Title: Felis catus ALDH9A1 Aldehyde dehydrogenase 9 family member A1

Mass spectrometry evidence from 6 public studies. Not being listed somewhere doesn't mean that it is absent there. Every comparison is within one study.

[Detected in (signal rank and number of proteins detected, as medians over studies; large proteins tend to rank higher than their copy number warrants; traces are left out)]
- adipose tissue | #55 of 350 (1 study)
- oocytes | #190 of 3200 (1 study)
- skeletal muscle | #160 of 2100 (1 study)
- renal cortex | #220 of 2600 (1 study)
- renal medulla | #360 of 2400 (1 study)
- heart | #220 of 530 (1 study)
- blood serum | #440 of 1600 (1 study)
- connective tissue | #480 of 1800 (1 study)
- brain | #880 of 1300 (1 study)